PF3D7_0411800 (conserved Plasmodium protein, unknown function) in Plasmodium falciparum

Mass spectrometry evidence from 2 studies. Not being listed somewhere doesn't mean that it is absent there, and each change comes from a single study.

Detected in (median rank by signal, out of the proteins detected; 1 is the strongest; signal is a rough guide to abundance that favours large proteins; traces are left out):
• gametocytes — #3200 of 4700 (1 study)

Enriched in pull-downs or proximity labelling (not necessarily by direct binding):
• rapalog vs no rapalog (C-terminal miniTurbo) — streptavidin pull-downs from asynchronous blood-stage Plasmodium falciparum parasites with endogenously tagged AP1 mu subunit and C-terminally fused miniTurbo — 2.3× (n=2)
• rapalog vs no rapalog (N-terminal miniTurbo) — streptavidin pull-downs from asynchronous blood-stage Plasmodium falciparum parasites with endogenously tagged AP1 mu subunit and N-terminally fused miniTurbo — 4.6× (n=2)
• rapalog vs no rapalog (N-terminal miniTurbo) — streptavidin pull-downs from asynchronous blood-stage Plasmodium falciparum parasites with endogenously tagged AP4 mu subunit and N-terminally fused miniTurbo — 2× (n=2)